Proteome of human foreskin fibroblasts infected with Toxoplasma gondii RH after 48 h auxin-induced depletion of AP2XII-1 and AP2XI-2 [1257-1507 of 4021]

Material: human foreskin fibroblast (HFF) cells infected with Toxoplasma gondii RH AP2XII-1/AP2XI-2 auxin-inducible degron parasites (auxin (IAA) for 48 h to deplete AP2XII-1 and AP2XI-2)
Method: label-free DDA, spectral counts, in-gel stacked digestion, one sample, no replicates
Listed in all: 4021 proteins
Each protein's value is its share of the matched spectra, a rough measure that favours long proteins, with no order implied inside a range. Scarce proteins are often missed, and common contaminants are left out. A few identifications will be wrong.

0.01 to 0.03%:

| gene | protein id | description | matched species |
| --- | --- | --- | --- |
| A0A0F7VAA2 | A0A0F7VAA2 | 40s ribosomal protein S27, putative | Toxoplasma gondii |
| ACAA2 | P42765 | 3-ketoacyl-CoA thiolase, mitochondrial | Homo sapiens |
| ACAT2 | Q9BWD1 | Acetyl-CoA acetyltransferase, cytosolic | Homo sapiens |
| ACO1 | P21399 | Cytoplasmic aconitate hydratase | Homo sapiens |
| ACOT2 | P49753 | Acyl-coenzyme A thioesterase 2, mitochondrial | Homo sapiens |
| ACSL4 | O60488 | Long-chain-fatty-acid--CoA ligase 4 | Homo sapiens |
| ACTR1A | P61163 | Alpha-centractin | Homo sapiens |
| AIFM1 | O95831 | Apoptosis-inducing factor 1, mitochondrial | Homo sapiens |
| AKAP12 | Q02952 | A-kinase anchor protein 12 | Homo sapiens |
| ALDH1B1 | P30837 | Aldehyde dehydrogenase X, mitochondrial | Homo sapiens |
| AP1G1 | O43747 | AP-1 complex subunit gamma-1 | Homo sapiens |
| AP3D1 | O14617 | AP-3 complex subunit delta-1 | Homo sapiens |
| ARHGDIA | P52565 | Rho GDP-dissociation inhibitor 1 | Homo sapiens |
| ARPC4 | P59998 | Actin-related protein 2/3 complex subunit 4 | Homo sapiens |
| ATP2B1 | P20020 | Plasma membrane calcium-transporting ATPase 1 | Homo sapiens |
| ATP5F1C | P36542 | ATP synthase F(1) complex subunit gamma, mitochondrial | Homo sapiens |
| ATP5PD | O75947 | ATP synthase peripheral stalk subunit d, mitochondrial | Homo sapiens |
| BN1205_000150 | B9QR64 | RNA binding protein, putative | Toxoplasma gondii |
| BN1205_000377 | V4Z2X6 | SAG-related sequence SRS59K | Toxoplasma gondii |
| BN1205_000680 | B9PRK3 | Putative histamine-releasing factor | Toxoplasma gondii |
| BN1205_000810 | B6KHS2 | Dense granule protein GRA9 | Toxoplasma gondii |
| BN1205_002050 | B6KHI8 | Cyclic phosphodiesterase-like protein | Toxoplasma gondii |
| BN1205_003050 | V4ZGE3 | Uncharacterized protein | Toxoplasma gondii |
| BN1205_003770 | A0A125YTM0 | Putative RSC6/BAF60A-like with A SWIB domain, related protein | Toxoplasma gondii |
| BN1205_004010 | B6KH21 | Putative transmembrane protein | Toxoplasma gondii |
| BN1205_004340 | B9PPR0 | DNA sliding clamp PCNA | Toxoplasma gondii |
| BN1205_006220 | B9QC91 | Pyruvate dehydrogenase E1 component subunit alpha | Toxoplasma gondii |
| BN1205_006670 | B6KU18 | 3-oxoacyl-[acyl-carrier-protein] reductase | Toxoplasma gondii |
| BN1205_007500 | A0A125YHJ8 | Sm protein B | Toxoplasma gondii |
| BN1205_008690 | V4ZB93 | ATP-dependent protease ATP-binding subunit,putative | Toxoplasma gondii |
| BN1205_009170 | B9QHX6 | Rhoptry protein ROP15 | Toxoplasma gondii |
| BN1205_009270 | B9QHY6 | Putative SUMO activating enzyme | Toxoplasma gondii |
| BN1205_010660 | B9PVA3 | SAG-related sequence SRS17B | Toxoplasma gondii |
| BN1205_013090 | A0A0F7UST5 | Armadillo/beta-catenin family repeat-containing protein | Toxoplasma gondii |
| BN1205_015275 | V5BMY4 | Uncharacterized protein | Toxoplasma gondii |
| BN1205_015820 | B9Q595 | Casein kinase II subunit beta | Toxoplasma gondii |
| BN1205_015880 | B9Q5A1 | TPR domain-containing protein | Toxoplasma gondii |
| BN1205_016990 | B9Q5R6 | WD domain, G-beta repeat-containing protein | Toxoplasma gondii |
| BN1205_017120 | A0A0F7UYU2 | M16 family peptidase, putative | Toxoplasma gondii |
| BN1205_017540 | B9Q5Z1 | Cyst matrix protein | Toxoplasma gondii |
| BN1205_021310 | B9PG25 | Putative replication factor C subunit 5 | Toxoplasma gondii |
| BN1205_022200 | B9PGA4 | Nuclear transport factor 2 | Toxoplasma gondii |
| BN1205_023410 | B9PGL1 | 60S ribosomal protein L30, putative | Toxoplasma gondii |
| BN1205_023860 | B9PGP4 | ATP synthase subunit gamma, mitochondrial | Toxoplasma gondii |
| BN1205_024220 | A0A0F7V0Q8 | glutamine--fructose-6-phosphate transaminase (isomerizing) | Toxoplasma gondii |
| BN1205_024450 | A0A0F7UX60 | BOS complex subunit NCLN | Toxoplasma gondii |
| BN1205_025170 | A0A0F7V1V9 | Peroxiredoxin 3 | Toxoplasma gondii |
| BN1205_025850 | B9PHR9 | ubiquitinyl hydrolase 1 | Toxoplasma gondii |
| BN1205_029810 | A0A0F7V7S2 | Glycerol-3-phosphate dehydrogenase | Toxoplasma gondii |
| BN1205_030620 | B9PZR3 | Succinate dehydrogenase [ubiquinone] iron-sulfur subunit, mitochondrial | Toxoplasma gondii |
| BN1205_031110 | A0A0F7V3L5 | RAS small GTpase, putative | Toxoplasma gondii |
| BN1205_032720 | A0A0F7USI8 | Trans-2,3-enoyl-CoA reductase, putative | Toxoplasma gondii |
| BN1205_033835 | A0A125YPC3 | Peroxiredoxin family protein/glutaredoxin,putative | Toxoplasma gondii |
| BN1205_038860 | B9PXW3 | Putative transmembrane protein | Toxoplasma gondii |
| BN1205_039580 | B6KP76 | Mitochondrial carrier domain-containing protein | Toxoplasma gondii |
| BN1205_041140 | B9Q3D0 | Ubiquitin-conjugating enzyme E2, putative | Toxoplasma gondii |
| BN1205_045930 | A0A0F7UUE0 | GTPase domain containing protein | Toxoplasma gondii |
| BN1205_047050 | A0A0F7UUS5 | Translation initiation factor IF-2 | Toxoplasma gondii |
| BN1205_047565 | A0A125YZ24 | Ubiquinol-cytochrome C family reductase UQCRX/QCR9-like protein | Toxoplasma gondii |
| BN1205_047620 | B9QG18 | Putative RNA-binding protein | Toxoplasma gondii |
| BN1205_047720 | B9PUT7 | Sec 13, putative | Toxoplasma gondii |
| BN1205_049350 | B9Q0T7 | 26S proteasome non-ATPase regulatory subunit,putative | Toxoplasma gondii |
| BN1205_050540 | A0A0F7UT30 | UV excision repair protein RAD23 | Toxoplasma gondii |
| BN1205_052180 | B9PYL9 | Uncharacterized protein | Toxoplasma gondii |
| BN1205_052570 | B9QHC0 | Brix domain-containing protein | Toxoplasma gondii |
| BN1205_053560 | B9PYY9 | Uncharacterized protein | Toxoplasma gondii |
| BN1205_054350 | V4YNV3 | Beta-tubulin cofactor D, putative | Toxoplasma gondii |
| BN1205_054360 | B9QHN7 | Fop carboxy-terminal duplication domain protein | Toxoplasma gondii |
| BN1205_055460 | V4Z883 | Signal recognition particle subunit SRP72 | Toxoplasma gondii |
| BN1205_056070 | B9QIR6 | non-specific serine/threonine protein kinase | Toxoplasma gondii |
| BN1205_057850 | B9QJ70 | WD domain, G-beta repeat-containing protein | Toxoplasma gondii |
| BN1205_058240 | B9PX34 | Proteasome subunit beta | Toxoplasma gondii |
| BN1205_059010 | B9QQK5 | CS domain protein | Toxoplasma gondii |
| BN1205_060010 | V4ZAT4 | DNA helicase | Toxoplasma gondii |
| BN1205_060090 | A0A125YYG1 | pyridoxal 5'-phosphate synthase (glutamine hydrolyzing) | Toxoplasma gondii |
| BN1205_061840 | B9PW77 | Putative eukaryotic initiation factor-2 beta | Toxoplasma gondii |
| BN1205_062590 | B9PWD7 | Splicing factor U2AF subunit | Toxoplasma gondii |
| BN1205_064420 | A0A0F7V9A2 | GAP45 | Toxoplasma gondii |
| BN1205_064750 | A0A0F7V2I6 | 3-hydroxyisobutyryl-CoA hydrolase | Toxoplasma gondii |
| BN1205_065830 | V4YWC5 | Uncharacterized protein | Toxoplasma gondii |
| BN1205_070040 | A0A0F7V9X6 | Polyubiquitin, putative | Toxoplasma gondii |
| BN1205_070120 | B9PQQ9 | Cytochrome c, putative | Toxoplasma gondii |
| BN1205_070400 | B9PQP0 | dihydrolipoyllysine-residue succinyltransferase | Toxoplasma gondii |
| BN1205_070570 | B6KS69 | Actin like protein ALP1 | Toxoplasma gondii |
| BN1205_073890 | B9PKM9 | COPI associated protein, putative | Toxoplasma gondii |
| BN1205_076490 | B6KB46 | Myosin heavy chain, putative | Toxoplasma gondii |
| BN1205_076910 | B6KB03 | Transporter, major facilitator family protein | Toxoplasma gondii |
| BN1205_077480 | B6KAW1 | Glycerol-3-phosphate acyltransferase, putative | Toxoplasma gondii |
| BN1205_078070 | B9PLI7 | Glycerophosphodiester phosphodiesterase family protein | Toxoplasma gondii |
| BN1205_080120 | B9Q1Z7 | Signal peptidase complex catalytic subunit SEC11 | Toxoplasma gondii |
| BN1205_083170 | B9QE00 | Cullin family protein | Toxoplasma gondii |
| BN1205_083440 | A0A0F7V7A6 | Ras family domain-containing protein | Toxoplasma gondii |
| BN1205_085330 | V4ZJH2 | Poly(A) binding protein, putative | Toxoplasma gondii |
| BN1205_085820 | A0A0F7V4A2 | 60S ribosomal protein L14, putative | Toxoplasma gondii |
| BN1205_088480 | B9QPK8 | glutaminase | Toxoplasma gondii |
| BN1205_088690 | B9Q1M4 | V-type ATPase, D subunit protein | Toxoplasma gondii |
| BN1205_090610 | B9PPM7 | S-adenosylmethionine synthase | Toxoplasma gondii |
| BN1205_091970 | B9QKB4 | 5'-nucleotidase, C-terminal domain-containing protein | Toxoplasma gondii |
| BN1205_092100 | B9PNI2 | Proteasome subunit alpha type | Toxoplasma gondii |
| BN1205_092500 | A0A0F7UZ95 | ABC transporter transmembrane region domain-containing protein | Toxoplasma gondii |
| BN1205_093710 | B6KA36 | DEAD/DEAH box helicase domain-containing protein | Toxoplasma gondii |
| BN1205_093880 | B9PJK2 | Ribosomal protein L11, putative | Toxoplasma gondii |
| BN1205_094510 | A0A0F7V7Z5 | Heat shock protein 90, putative | Toxoplasma gondii |
| BN1205_095400 | B6K8J7 | very-long-chain (3R)-3-hydroxyacyl-CoA dehydratase | Toxoplasma gondii |
| BN1205_095420 | A0A0F7VBP3 | Serine/threonine-protein phosphatase | Toxoplasma gondii |
| BN1205_095620 | A0A125YS80 | ThiF family protein | Toxoplasma gondii |
| BN1205_095880 | B6K8P5 | WD domain, G-beta repeat-containing protein | Toxoplasma gondii |
| BN1205_098700 | B9PIN1 | Putative transmembrane protein | Toxoplasma gondii |
| BN1205_099850 | B6K9E1 | Ribosomal L1p/L10e family protein | Toxoplasma gondii |
| BN1205_099960 | B6K9F2 | Branchpoint-bridging protein | Toxoplasma gondii |
| BN1205_100430 | B6K9I7 | SRS52A | Toxoplasma gondii |
| BN1205_101250 | B9PJA8 | Reactive mitochondrial oxygen species modulator 1 domain-containing protein | Toxoplasma gondii |
| BN1205_101430 | A0A0F7VAX6 | Superoxide dismutase | Toxoplasma gondii |
| BN1205_102470 | B9QJA7 | Elongation of fatty acids protein | Toxoplasma gondii |
| BN1205_103460 | B9PP50 | HIT domain-containing protein | Toxoplasma gondii |
| BN1205_103660 | V5B7N3 | Uncharacterized protein | Toxoplasma gondii |
| BN1205_103860 | V4ZCI9 | Glycerate kinase | Toxoplasma gondii |
| BN1205_104450 | B9QJT4 | Eukaryotic translation initiation factor 5,putative | Toxoplasma gondii |
| BN1205_105140 | B6KVA6 | Cleft lip and palate transmembrane protein 1 (Clptm1) protein | Toxoplasma gondii |
| BN1205_108990 | V5BDB0 | tRNA (guanine(26)-N(2))-dimethyltransferase | Toxoplasma gondii |
| BN1205_109050 | A0A0F7V332 | Leucine-rich repeat-containing protein 49 | Toxoplasma gondii |
| BZW1 | Q7L1Q6 | eIF5-mimic protein 2 | Homo sapiens |
| C1QBP | Q07021 | Complement component 1 Q subcomponent-binding protein, mitochondrial | Homo sapiens |
| CAD | P27708 | Multifunctional protein CAD | Homo sapiens |
| CAPZB | P47756 | F-actin-capping protein subunit beta | Homo sapiens |
| CHD4 | Q14839 | Chromodomain-helicase-DNA-binding protein 4 | Homo sapiens |
| CNN2 | Q99439 | Calponin-2 | Homo sapiens |
| COL5A1 | P20908 | Collagen alpha-1(V) chain | Homo sapiens |
| COLGALT1 | Q8NBJ5 | Procollagen galactosyltransferase 1 | Homo sapiens |
| COPE | O14579 | Coatomer subunit epsilon | Homo sapiens |
| CPNE1 | Q99829 | Copine-1 | Homo sapiens |
| CTNNB1 | P35222 | Catenin beta-1 | Homo sapiens |
| CYCS | P99999 | Cytochrome c | Homo sapiens |
| DDX21 | Q9NR30 | Nucleolar RNA helicase 2 | Homo sapiens |
| DDX6 | P26196 | Probable ATP-dependent RNA helicase DDX6 | Homo sapiens |
| DLST | P36957 | Dihydrolipoyllysine-residue succinyltransferase component of 2-oxoglutarate dehydrogenase complex, mitochondrial | Homo sapiens |
| DPM1 | O60762 | Dolichol-phosphate mannosyltransferase subunit 1 | Homo sapiens |
| DPP3 | Q9NY33 | Dipeptidyl peptidase 3 | Homo sapiens |
| DPP4 | P27487 | Dipeptidyl peptidase 4 | Homo sapiens |
| EEA1 | Q15075 | Early endosome antigen 1 | Homo sapiens |
| EEF1D | P29692 | Elongation factor 1-delta | Homo sapiens |
| EIF2S1 | P05198 | Eukaryotic translation initiation factor 2 subunit 1 | Homo sapiens |
| EIF3CL | B5ME19 | Eukaryotic translation initiation factor 3 subunit C-like protein | Homo sapiens |
| EIF3F | O00303 | Eukaryotic translation initiation factor 3 subunit F | Homo sapiens |
| EIF3M | Q7L2H7 | Eukaryotic translation initiation factor 3 subunit M | Homo sapiens |
| ERLIN1 | O75477 | Erlin-1 | Homo sapiens |
| ESD | P10768 | S-formylglutathione hydrolase | Homo sapiens |
| ETFA | P13804 | Electron transfer flavoprotein subunit alpha, mitochondrial | Homo sapiens |
| ETHE1 | O95571 | Persulfide dioxygenase ETHE1, mitochondrial | Homo sapiens |
| FAF2 | Q96CS3 | FAS-associated factor 2 | Homo sapiens |
| FARP1 | Q9Y4F1 | FERM, ARHGEF and pleckstrin domain-containing protein 1 | Homo sapiens |
| GALNT2 | Q10471 | Polypeptide N-acetylgalactosaminyltransferase 2 | Homo sapiens |
| GBF1 | Q92538 | Golgi-specific brefeldin A-resistance guanine nucleotide exchange factor 1 | Homo sapiens |
| GPNMB | Q14956 | Transmembrane glycoprotein NMB | Homo sapiens |
| GPX8 | Q8TED1 | Probable glutathione peroxidase 8 | Homo sapiens |
| GSTO1 | P78417 | Glutathione S-transferase omega-1 | Homo sapiens |
| HACD3 | Q9P035 | Very-long-chain (3R)-3-hydroxyacyl-CoA dehydratase 3 | Homo sapiens |
| HIBADH | P31937 | 3-hydroxyisobutyrate dehydrogenase, mitochondrial | Homo sapiens |
| HP1BP3 | Q5SSJ5 | Heterochromatin protein 1-binding protein 3 | Homo sapiens |
| HSDL2 | Q6YN16 | Hydroxysteroid dehydrogenase-like protein 2 | Homo sapiens |
| IGF2BP2 | Q9Y6M1 | Insulin-like growth factor 2 mRNA-binding protein 2 | Homo sapiens |
| IGF2R | P11717 | Cation-independent mannose-6-phosphate receptor | Homo sapiens |
| ILK | Q13418 | Scaffold protein ILK | Homo sapiens |
| LAMB1 | P07942 | Laminin subunit beta-1 | Homo sapiens |
| LAMP1 | P11279 | Lysosome-associated membrane glycoprotein 1 | Homo sapiens |
| MAPK1 | P28482 | Mitogen-activated protein kinase 1 | Homo sapiens |
| MATR3 | P43243 | Matrin-3 | Homo sapiens |
| MBOAT7 | Q96N66 | Membrane-bound acylglycerophosphatidylinositol O-acyltransferase MBOAT7 | Homo sapiens |
| MTHFD2 | P13995 | Bifunctional methylenetetrahydrofolate dehydrogenase/cyclohydrolase, mitochondrial | Homo sapiens |
| MYBBP1A | Q9BQG0 | Myb-binding protein 1A | Homo sapiens |
| NAGLU | P54802 | Alpha-N-acetylglucosaminidase | Homo sapiens |
| NARS1 | O43776 | Asparagine--tRNA ligase, cytoplasmic | Homo sapiens |
| NCEH1 | Q6PIU2 | Neutral cholesterol ester hydrolase 1 | Homo sapiens |
| NCKAP1 | Q9Y2A7 | Nck-associated protein 1 | Homo sapiens |
| NSF | P46459 | Vesicle-fusing ATPase | Homo sapiens |
| OAT | P04181 | Ornithine aminotransferase, mitochondrial | Homo sapiens |
| OLA1 | Q9NTK5 | Obg-like ATPase 1 | Homo sapiens |
| OSBPL8 | Q9BZF1 | Oxysterol-binding protein-related protein 8 | Homo sapiens |
| PARP1 | P09874 | Poly [ADP-ribose] polymerase 1 | Homo sapiens |
| PARP4 | Q9UKK3 | Protein mono-ADP-ribosyltransferase PARP4 | Homo sapiens |
| PDHB | P11177 | Pyruvate dehydrogenase E1 component subunit beta, mitochondrial | Homo sapiens |
| PGD | P52209 | 6-phosphogluconate dehydrogenase, decarboxylating | Homo sapiens |
| PGRMC1 | O00264 | Membrane-associated progesterone receptor component 1 | Homo sapiens |
| PI4K2A | Q9BTU6 | Phosphatidylinositol 4-kinase type 2-alpha | Homo sapiens |
| PICALM | Q13492 | Phosphatidylinositol-binding clathrin assembly protein | Homo sapiens |
| PLBD2 | Q8NHP8 | Putative phospholipase B-like 2 | Homo sapiens |
| PMPCB | O75439 | Mitochondrial-processing peptidase subunit beta | Homo sapiens |
| PRDX2 | P32119 | Peroxiredoxin-2 | Homo sapiens |
| PRDX3 | P30048 | Thioredoxin-dependent peroxide reductase, mitochondrial | Homo sapiens |
| PRPF8 | Q6P2Q9 | Pre-mRNA-processing-splicing factor 8 | Homo sapiens |
| PSAT1 | Q9Y617 | Phosphoserine aminotransferase | Homo sapiens |
| PSMA2 | P25787 | Proteasome subunit alpha type-2 | Homo sapiens |
| PSMA4 | P25789 | Proteasome subunit alpha type-4 | Homo sapiens |
| PSMA6 | P60900 | Proteasome subunit alpha type-6 | Homo sapiens |
| PSMC6 | P62333 | 26S proteasome regulatory subunit 10B | Homo sapiens |
| RAB34 | Q9BZG1 | Ras-related protein Rab-34 | Homo sapiens |
| RAI14 | Q9P0K7 | Ankycorbin | Homo sapiens |
| RANBP2 | P49792 | E3 SUMO-protein ligase RanBP2 | Homo sapiens |
| RCN3 | Q96D15 | Reticulocalbin-3 | Homo sapiens |
| RDH10 | Q8IZV5 | Retinol dehydrogenase 10 | Homo sapiens |
| RDX | P35241 | Radixin | Homo sapiens |
| RNPEP | Q9H4A4 | Aminopeptidase B | Homo sapiens |
| RPL12 | P30050 | Large ribosomal subunit protein uL11 | Homo sapiens |
| RPL13A | P40429 | Large ribosomal subunit protein uL13 | Homo sapiens |
| RPL30 | P62888 | Large ribosomal subunit protein eL30 | Homo sapiens |
| RPS17 | P08708 | Small ribosomal subunit protein eS17 | Homo sapiens |
| RPS19 | P39019 | Small ribosomal subunit protein eS19 | Homo sapiens |
| RTCB | Q9Y3I0 | RNA-splicing ligase RtcB homolog | Homo sapiens |
| SACM1L | Q9NTJ5 | Phosphatidylinositol-3-phosphatase SAC1 | Homo sapiens |
| SAR1A | Q9NR31 | Small COPII coat GTPase SAR1A | Homo sapiens |
| SARS1 | P49591 | Serine--tRNA ligase, cytoplasmic | Homo sapiens |
| SCCPDH | Q8NBX0 | Saccharopine dehydrogenase-like oxidoreductase | Homo sapiens |
| SCFD1 | Q8WVM8 | Sec1 family domain-containing protein 1 | Homo sapiens |
| SEC24D | O94855 | Protein transport protein Sec24D | Homo sapiens |
| SEC61A1 | P61619 | Protein transport protein Sec61 subunit alpha isoform 1 | Homo sapiens |
| SEPTIN7 | Q16181 | Septin-7 | Homo sapiens |
| SFPQ | P23246 | Splicing factor, proline- and glutamine-rich | Homo sapiens |
| SLC25A1 | P53007 | Tricarboxylate transport protein, mitochondrial | Homo sapiens |
| SLC25A6 | P12236 | ADP/ATP translocase 3 | Homo sapiens |
| SNX9 | Q9Y5X1 | Sorting nexin-9 | Homo sapiens |
| SPCS2 | Q15005 | Signal peptidase complex subunit 2 | Homo sapiens |
| SPTLC2 | O15270 | Serine palmitoyltransferase 2 | Homo sapiens |
| SRPRA | P08240 | Signal recognition particle receptor subunit alpha | Homo sapiens |
| SSBP1 | Q04837 | Single-stranded DNA-binding protein, mitochondrial | Homo sapiens |
| SSR4 | P51571 | Translocon-associated protein subunit delta | Homo sapiens |
| STAT1 | P42224 | Signal transducer and activator of transcription 1-alpha/beta | Homo sapiens |
| TGM2 | P21980 | Protein-glutamine gamma-glutamyltransferase 2 | Homo sapiens |
| TGVEG_211420 | A0A125YXD4 | RNA recognition motif-containing protein | Toxoplasma gondii |
| TGVEG_212250 | V5B9R9 | XPG N-terminal domain-containing protein | Toxoplasma gondii |
| TGVEG_222100 | V4ZCJ3 | Uncharacterized protein | Toxoplasma gondii |
| TGVEG_227030 | A0A125YJ57 | Immune mapped protein 2 N-terminal domain-containing protein | Toxoplasma gondii |
| TGVEG_231190 | B9PGU1 | ATPase ASNA1 homolog | Toxoplasma gondii |
| TGVEG_232180 | V4ZUU4 | UBA/TS-N domain-containing protein | Toxoplasma gondii |
| TGVEG_244290 | V4ZCH6 | Adapter-related protein | Toxoplasma gondii |
| TGVEG_246170 | A0A125YPJ6 | ARID/BRIGHT DNA binding domain-containing protein | Toxoplasma gondii |
| TGVEG_263130 | B9QP05 | Citrate synthase | Toxoplasma gondii |
| TGVEG_264450 | V4YZV7 | DNA topoisomerase | Toxoplasma gondii |
| TGVEG_268580 | A0A125YWC7 | Erythrocyte membrane pfemp3, related protein | Toxoplasma gondii |
| TGVEG_273905 | A0A125YIE4 | ARM repeat protein | Toxoplasma gondii |
| TGVEG_293810 | V5B008 | Carboxyvinyl-carboxyphosphonate phosphorylmutase | Toxoplasma gondii |
| TGVEG_300120 | B9QQB8 | Aminotransferase, class V superfamily protein | Toxoplasma gondii |
| TGVEG_314090 | B9PIS8 | Proteasome beta subunit | Toxoplasma gondii |
| TGVEG_315810 | A0A125YP62 | tRNA nucleotidyltransferase/poly(A) polymerase family protein | Toxoplasma gondii |
| TGVEG_462964 | B9Q6X4 | Exonuclease 1 | Toxoplasma gondii |
| THY1 | P04216 | Thy-1 membrane glycoprotein | Homo sapiens |
| TMED7 | Q9Y3B3 | Transmembrane emp24 domain-containing protein 7 | Homo sapiens |
| TNPO1 | Q92973 | Transportin-1 | Homo sapiens |
| TOMM40 | O96008 | Mitochondrial import receptor subunit TOM40 homolog | Homo sapiens |
| TRIM25 | Q14258 | E3 ubiquitin/ISG15 ligase TRIM25 | Homo sapiens |
| VPS26A | O75436 | Vacuolar protein sorting-associated protein 26A | Homo sapiens |
| YBX1 | P67809 | Y-box-binding protein 1 | Homo sapiens |